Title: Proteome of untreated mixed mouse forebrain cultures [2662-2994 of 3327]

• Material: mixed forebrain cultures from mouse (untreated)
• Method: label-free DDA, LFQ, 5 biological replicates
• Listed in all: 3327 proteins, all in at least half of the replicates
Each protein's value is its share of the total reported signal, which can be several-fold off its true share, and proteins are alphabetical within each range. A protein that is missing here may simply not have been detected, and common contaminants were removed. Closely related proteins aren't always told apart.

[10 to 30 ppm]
RIKEN cDNA 2310061I04 gene (2310061I04Rik); Alanine--tRNA ligase, mitochondrial (Aars2); Alanyl-tRNA editing protein Aarsd1 (Aarsd1); Cholesterol transporter ABCA5 (Abca5); ATP-binding cassette sub-family C member 4 (Abcc4); ATP-binding cassette sub-family F member 1 (Abcf1); ATP-binding cassette sub-family F member 2 (Abcf2); Acyl-CoA-binding domain-containing protein 6 (Acbd6); Double-stranded RNA-specific adenosine deaminase (Adar); AarF domain-containing protein kinase 1 (Adck1); Adenylate cyclase type 3 (Adcy3); Adenylate cyclase type 5 (Adcy5); Adhesion G protein-coupled receptor B1 (Adgrb1); Adipose-secreted signaling protein (Adissp); Jouberin (Ahi1); Ahnak2; AH receptor-interacting protein (Aip); Apical junction component 1 homolog (Ajm1); GDP-Man:Man(3)GlcNAc(2)-PP-Dol alpha-1,2-mannosyltransferase (Alg11).
AMP deaminase 3 (Ampd3); Ankyrin repeat domain-containing protein 13D (Ankrd13d); Anoctamin-8 (Ano8); Amyloid beta precursor protein binding family B member 1 (Apbb1); MICOS complex subunit Mic27 (Apool); Rho GTPase-activating protein 39 (Arhgap39); Rho guanine nucleotide exchange factor 9 (Arhgef9); Armadillo repeat-containing protein 8 (Armc8); cAMP-regulated phosphoprotein 19 (Arpp19); Argininosuccinate lyase (Asl); Autophagy-related protein 2 homolog B (Atg2b); Renin receptor (Atp6ap2); ATP synthase mitochondrial F1 complex assembly factor 1 (Atpaf1); ATP synthase mitochondrial F1 complex assembly factor 2 (Atpaf2); Attractin (Atrn); Ataxin-2 (Atxn2); BAG family molecular chaperone regulator 5 (Bag5); Branched-chain-amino-acid aminotransferase, mitochondrial (Bcat2); Breakpoint cluster region protein (Bcr).
UPF0696 protein C11orf68 homolog (Bles03); BolA-like protein 3 (Bola3); Lys-63-specific deubiquitinase BRCC36 (Brcc3); eIF5-mimic protein 1 (Bzw2); Complement C1q tumor necrosis factor-related protein 4 (C1qtnf4); Carbonic anhydrase 4 (Ca4); Voltage-dependent P/Q-type calcium channel subunit alpha-1A (Cacna1a); Voltage-dependent calcium channel gamma-3 subunit (Cacng3); Calcium-dependent secretion activator 2 (Cadps2); F-actin-uncapping protein LRRC16A (Carmil1); Voltage-dependent calcium channel beta subunit-associated regulatory protein (Cbarp); Cell cycle and apoptosis regulator protein 2 (Ccar2); Coiled-coil domain-containing protein 177 (Ccdc177); CD44 antigen (Cd44); Cadherin-10 (Cdh10); Charged multivesicular body protein 7 (Chmp7); Chloride channel CLIC-like protein 1 (Clcc1); Calsyntenin-3 (Clstn3); COX assembly mitochondrial protein homolog (Cmc1).
C-Maf-inducing protein (Cmip); CCR4-NOT transcription complex subunit 1 (Cnot1); 2-methoxy-6-polyprenyl-1,4-benzoquinol methylase, mitochondrial (Coq5); Cytoplasmic polyadenylation element-binding protein 3 (Cpeb3); Copine-1 (Cpne1); Cleavage and polyadenylation specificity factor subunit 7 (Cpsf7); Capping protein-inhibiting regulator of actin dynamics (Cracd); CREB-regulated transcription coactivator 1 (Crtc1); Lambda-crystallin homolog (Cryl1); Tyrosine-protein kinase CSK (Csk); Cysteine and glycine-rich protein 1 (Csrp1); Cleavage stimulation factor subunit 1 (Cstf1); Cleavage stimulation factor subunit 2 (Cstf2); Beta-catenin-like protein 1 (Ctnnbl1); Cytochrome b-245 chaperone 1 (Cybc1); RIKEN cDNA D430041D05 gene (D430041D05Rik); Aspartate--tRNA ligase, mitochondrial (Dars2); Dynactin subunit 6 (Dctn6); Phospholipase DDHD1 (Ddhd1).
ATP-dependent RNA helicase DDX19A (Ddx19a); Nucleolar RNA helicase 2 (Ddx21); Probable ATP-dependent RNA helicase DDX23 (Ddx23); Density-regulated protein (Denr); Dehydrogenase/reductase SDR family member 13 (Dhrs13); ATP-dependent DNA/RNA helicase DHX36 (Dhx36); Dystrophin (Dmd); DnaJ homolog subfamily B member 4 (Dnajb4); Mitochondrial import inner membrane translocase subunit TIM14 (Dnajc19); Delta and Notch-like epidermal growth factor-related receptor (Dner); Protein C-mannosyl-transferase DPY19L1 (Dpy19l1); Ethylmalonyl-CoA decarboxylase (Echdc1); Endothelin receptor type B (Ednrb); Eukaryotic translation elongation factor 1 epsilon-1 (Eef1e1); Epidermal growth factor receptor (Egfr); EH domain-binding protein 1 (Ehbp1); EH domain-containing protein 4 (Ehd4); Etoposide-induced protein 2.4 (Ei24); Translation initiation factor eIF2B subunit beta (Eif2b2).
Translation initiation factor eIF2B subunit gamma (Eif2b3); Eukaryotic translation initiation factor 3 subunit K (Eif3k); Eukaryotic translation initiation factor 5B (Eif5b); Engulfment and cell motility protein 2 (Elmo2); Enolase-phosphatase E1 (Enoph1); Glycerophosphocholine cholinephosphodiesterase ENPP6 (Enpp6); Ectonucleoside triphosphate diphosphohydrolase 5 (Entpd5); Protein 4.1 (Epb41); Epidermal growth factor receptor substrate 15 (Eps15); Endoplasmic reticulum aminopeptidase 1 (Erap1); Erbin (Erbin); Endoplasmic reticulum-Golgi intermediate compartment protein 2 (Ergic2); Endoplasmic reticulum lectin 1 (Erlec1); Ecotropic viral integration site 5 like (Evi5l); Exocyst complex component 6B (Exoc6b); Protein FAM241B (Fam241b); F-box only protein 41 (Fbxo41); Formin-binding protein 1-like (Fnbp1l); Ferritin heavy chain (Fth1).
Alpha-(1,6)-fucosyltransferase (Fut8); RNA-binding protein FXR2 (Fxr2); Ras GTPase-activating protein-binding protein 1 (G3bp1); Glucose-6-phosphate 1-dehydrogenase X (G6pdx); Gamma-aminobutyric acid receptor subunit alpha-1 (Gabra1); Gamma-aminobutyric acid receptor subunit alpha-2 (Gabra2); Gamma-aminobutyric acid receptor subunit beta-1 (Gabrb1); Large ribosomal subunit protein mL64 (Gadd45gip1); Glutamyl-tRNA(Gln) amidotransferase subunit B, mitochondrial (Gatb); Non-lysosomal glucosylceramidase (Gba2); Golgi-specific brefeldin A-resistance guanine nucleotide exchange factor 1 (Gbf1); Glutamine--fructose-6-phosphate aminotransferase [isomerizing] 1 (Gfpt1); Golgi-associated plant pathogenesis-related protein 1 (Glipr2); Mannose-1-phosphate guanylyltransferase catalytic subunit beta (Gmppb); Guanine nucleotide-binding protein G(olf) subunit alpha (Gnal); Guanine nucleotide-binding protein G(I)/G(S)/G(O) subunit gamma-13 (Gng13); Dihydroxyacetone phosphate acyltransferase (Gnpat); Golgi phosphoprotein 3 (Golph3); Golgi-associated PDZ and coiled-coil motif-containing protein (Gopc).
Glycerol-3-phosphate dehydrogenase [NAD(+)], cytoplasmic (Gpd1); Glutamate receptor 3 (Gria3); Glutamate receptor-interacting protein 1 (Grip1); Metabotropic glutamate receptor 2 (Grm2); GTP-binding protein 1 (Gtpbp1); H-2 class I histocompatibility antigen, L-D alpha chain (H2-L); HBS1-like protein (Hbs1l); Protein deacetylase HDAC6 (Hdac6); Haloacid dehalogenase-like hydrolase domain-containing 5 (Hdhd5); HEAT repeat-containing protein 1 (Heatr1); HECT-type E3 ubiquitin transferase (Herc1); Histamine N-methyltransferase (Hnmt); Hyccin 2 (Hycc2); Immunoglobulin-like domain-containing receptor 2 (Ildr2); Protein IMPACT (Impact); IQ motif and SEC7 domain-containing protein 2 (Iqsec2); IQ motif and SEC7 domain-containing protein 3 (Iqsec3); Immunoglobulin superfamily containing leucine-rich repeat protein 2 (Islr2); Inositol-tetrakisphosphate 1-kinase (Itpk1).
Potassium voltage-gated channel subfamily KQT member 2 (Kcnq2); Kinesin heavy chain isoform 5A (Kif5a); Kinase suppressor of Ras 1 (Ksr1); Leucine-rich repeat LGI family member 2 (Lgi2); Lipoyl synthase, mitochondrial (Lias); G-protein coupled receptor-associated protein LMBRD2 (Lmbrd2); Serine/threonine-protein kinase LMTK3 (Lmtk3); Leucine-rich repeat and fibronectin type-III domain-containing protein 5 (Lrfn5); LysM and putative peptidoglycan-binding domain-containing protein 1 (Lysmd1); Alpha-mannosidase 2x (Man2a2); Amine oxidase [flavin-containing] B (Maob); Dual specificity mitogen-activated protein kinase kinase 2 (Map2k2); Membrane-bound glycerophospholipid O-acyltransferase 2 (Mboat2); E3 ubiquitin-protein ligase MGRN1 (Mgrn1); Melanoma inhibitory activity protein 2 (Mia2); Mitoguardin 2 (Miga2); Methylmalonic aciduria type A homolog, mitochondrial (Mmaa); ER membrane protein complex subunit 5 (Mmgt1); Large ribosomal subunit protein uL29m (Mrpl47).
Small ribosomal subunit protein uS11m (Mrps11); Small ribosomal subunit protein uS15m (Mrps15); Small ribosomal subunit protein bS6m (Mrps6); Methylsterol monooxygenase 1 (Msmo1); Translation initiation factor IF-2, mitochondrial (Mtif2); Phosphatidylinositol-3,5-bisphosphate 3-phosphatase MTMR2 (Mtmr2); Metaxin (Mtx3); Myosin light chain 1/3, skeletal muscle isoform (Myl1/Myl4/Myl3); Unconventional myosin-Ib (Myo1b); N-alpha-acetyltransferase 15, NatA auxiliary subunit (Naa15); NAC-alpha domain-containing protein 1 (Nacad); Alpha-N-acetylglucosaminidase (Naglu); N-acetylaspartate synthetase (Nat8l); Complex I intermediate-associated protein 30, mitochondrial (Ndufaf1); NADH dehydrogenase [ubiquinone] 1 alpha subcomplex assembly factor 2 (Ndufaf2); E3 ubiquitin-protein ligase NEDD4-like (Nedd4l); Nucleolar and coiled-body phosphoprotein 1 (Nolc1); NPC intracellular cholesterol transporter 1 (Npc1); Neuronal pentraxin-1 (Nptx1).
Neuropilin-2 (Nrp2); Cytosolic 5'-nucleotidase 3A (Nt5c3a); Nucleoporin 205 (Nup205); Nuclear pore complex protein Nup54 (Nup54); Nuclear pore complex protein Nup98-Nup96 (Nup98); Inositol polyphosphate 5-phosphatase OCRL (Ocrl); Protein odr-4 homolog (Odr4); Oxysterol-binding protein-related protein 11 (Osbpl11); Mitochondrial inner membrane protein OXA1L (Oxa1l); Oxidoreductase NAD-binding domain-containing protein 1 (Oxnad1); Phosphoprotein associated with glycosphingolipid-enriched microdomains 1 (Pag1); Polyadenylate-binding protein-interacting protein 1 (Paip1); Protocadherin 17 (Pcdh17); Protocadherin alpha C2 (Pcdhac2); Purkinje cell protein 4-like protein 1 (Pcp4l1); Dual specificity calcium/calmodulin-dependent 3',5'-cyclic nucleotide phosphodiesterase 1B (Pde1b); Sister chromatid cohesion protein PDS5 homolog B (Pds5b); Peroxisomal membrane protein 11B (Pex11b); Peroxisomal membrane protein PEX16 (Pex16).
GPI-anchor transamidase component PIGT (Pigt); Phosphatidylserine decarboxylase proenzyme, mitochondrial (Pisd); Cytosolic phospholipase A2 epsilon (Pla2g4e); 1-phosphatidylinositol 4,5-bisphosphate phosphodiesterase delta-1 (Plcd1); 1-phosphatidylinositol 4,5-bisphosphate phosphodiesterase gamma-1 (Plcg1); 1-phosphatidylinositol 4,5-bisphosphate phosphodiesterase eta-2 (Plch2); Inactive phospholipase C-like protein 1 (Plcl1); Pleiotropic regulator 1 (Plrg1); Plexin-A3 (Plxna3); DNA-directed RNA polymerases I, II, and III subunit RPABC3 (Polr2h); Peptidyl-prolyl cis-trans isomerase-like 1 (Ppil1); E3 ubiquitin-protein ligase PPP1R11 (Ppp1r11); Serine/threonine-protein phosphatase 2A 55 kDa regulatory subunit B delta isoform (Ppp2r2d); Prolyl endopeptidase-like (Prepl); Prickle-like protein 2 (Prickle2); 5'-AMP-activated protein kinase subunit beta-2 (Prkab2); U4/U6 small nuclear ribonucleoprotein Prp4 (Prpf4); ribose-phosphate diphosphokinase (Prps1l1); Protein PRRC2C (Prrc2c).
Proline-rich transmembrane protein 3 (Prrt3); Proteasome subunit beta type-5 (Psmb5); Proteasome activator complex subunit 2 (Psme2); Inactive tyrosine-protein kinase 7 (Ptk7); Prothymosin alpha (Ptma); Receptor-type tyrosine-protein phosphatase kappa (Ptprk); Rab11 family-interacting protein 2 (Rab11fip2); Ras-related protein Rab-8A (Rab8a); Ras-related protein Rab-8B (Rab8b); Rab-like protein 6 (Rabl6); Ral GTPase-activating protein subunit alpha-1 (Ralgapa1); Rap1 GTPase-activating protein 2 (Rap1gap2); Ras association (RalGDS/AF-6) and pleckstrin homology domains 1 (Raph1); RAS protein activator like 2 (Rasal2); Ras-specific guanine nucleotide-releasing factor 1 (Rasgrf1); RNA-binding protein 8A (Rbm8a); RalBP1-associated Eps domain-containing protein 1 (Reps1); Rho-related GTP-binding protein RhoF (Rhof); Required for meiotic nuclear division protein 1 homolog (Rmnd1).
mRNA cap guanine-N(7) methyltransferase (Rnmt); Ribosomal protein eL22-like 1 (Rpl22l1); Large ribosomal subunit protein eL42 (Rpl36a); RNA 3'-terminal phosphate cyclase (RtcA); Serine--tRNA ligase, mitochondrial (Sars2); Secretory carrier-associated membrane protein 2 (Scamp2); SEC24 homolog B, COPII coat complex component (Sec24b); Thioredoxin reductase-like selenoprotein T (Selenot); Semaphorin-4A (Sema4a); Splicing factor 1 (Sf1); SH2B adapter protein 1 (Sh2b1); NAD-dependent protein deacylase sirtuin-5, mitochondrial (Sirt5); Mitochondrial glutamate carrier 2 (Slc25a18); Solute carrier family 25 member 33 (Slc25a33); Proton-coupled zinc antiporter SLC30A5 (Slc30a5); STE20-like serine/threonine-protein kinase (Slk); SWI/SNF-related matrix-associated actin-dependent regulator of chromatin subfamily A member 4 (Smarca4); SWI/SNF-related matrix-associated actin-dependent regulator of chromatin subfamily A member 5 (Smarca5); Structural maintenance of chromosomes protein 1A (Smc1a).
Structural maintenance of chromosomes flexible hinge domain-containing protein 1 (Smchd1); Guanine nucleotide exchange protein SMCR8 (Smcr8); Sphingomyelin phosphodiesterase (Smpd1); Sorting nexin-5 (Snx5); Son of sevenless homolog 1 (Sos1); Sphingosine kinase 2 (Sphk2); A-kinase anchor protein SPHKAP (Sphkap); Protein spire homolog 1 (Spire1); SPRY domain-containing protein 4 (Spryd4); Serine palmitoyltransferase 1 (Sptlc1); Signal recognition particle subunit SRP68 (Srp68); Serine and arginine-rich splicing factor 11 (Srsf11); Serine/arginine-rich splicing factor 4 (Srsf4); Serine/threonine-protein kinase 32C (Stk32c); SUN domain-containing protein 1 (Sun1); FACT complex subunit SPT16 (Supt16h); Surfeit locus protein 1 (Surf1); Synaptotagmin-7 (Syt7); E3 ubiquitin-protein ligase synoviolin (Syvn1).
Transgelin-2 (Tagln2); Phosphatidate cytidylyltransferase, mitochondrial (Tamm41); Serine/threonine-protein kinase TAO2 (Taok2); Transforming growth factor-beta receptor-associated protein 1 (Tgfbrap1); Mitochondrial import inner membrane translocase subunit Tim23 (Timm23); Complex I assembly factor TIMMDC1, mitochondrial (Timmdc1); TLC domain-containing protein 1 (Tlcd1); Transmembrane 7 superfamily member 3 (Tm7sf3); Voltage-gated monoatomic cation channel TMEM109 (Tmem109); Transmembrane protein 120A (Tmem120a); Transmembrane protein 132B (Tmem132b); Transmembrane protein 205 (Tmem205); Transmembrane protein 263 (Tmem263); Mechanosensitive cation channel TMEM63B (Tmem63b); Tropomodulin-1 (Tmod1); Trafficking protein particle complex subunit 4 (Trappc4); Trappc8; Tubulin gamma-1 chain (Tubg1/Tubg2); U2 snRNP-associated SURP motif-containing protein (U2surp).
SUMO-activating enzyme subunit 2 (Uba2); Ubiquitin-like modifier-activating enzyme 6 (Uba6); Ubiquitin-conjugating enzyme E2 G1 (Ube2g1); NEDD8-conjugating enzyme Ubc12 (Ube2m); Ubiquitin-conjugating enzyme E2 Z (Ube2z); Ubiquitin domain-containing protein UBFD1 (Ubfd1); E3 ubiquitin-protein ligase UBR3 (Ubr3); E3 UFM1-protein ligase 1 (Ufl1); Ubiquitin carboxyl-terminal hydrolase 15 (Usp15); Ubiquitin carboxyl-terminal hydrolase 39 (Usp39); Ubiquitin carboxyl-terminal hydrolase 4 (Usp4); Vesicle-associated membrane protein 4 (Vamp4); Vang-like protein 2 (Vangl2); Valine--tRNA ligase, mitochondrial (Vars2); Vacuolar protein-sorting-associated protein 25 (Vps25); Vacuolar protein sorting-associated protein 37C (Vps37c); Vam6/Vps39-like protein (Vps39); WASH complex subunit 2 (Washc2); WASH complex subunit 4 (Washc4).
WASH complex subunit 5 (Washc5); WD repeat-containing protein 18 (Wdr18); WD repeat domain phosphoinositide-interacting protein 3 (Wdr45b); WD repeat-containing protein 5 (Wdr5); WAS/WASL-interacting protein family member 3 (Wipf3); XK-related protein 4 (Xkr4); Tyrosine--tRNA ligase, mitochondrial (Yars2); Palmitoyltransferase ZDHHC5 (Zdhhc5); Zinc finger FYVE domain-containing protein 1 (Zfyve1); Centromere/kinetochore protein zw10 homolog (Zw10).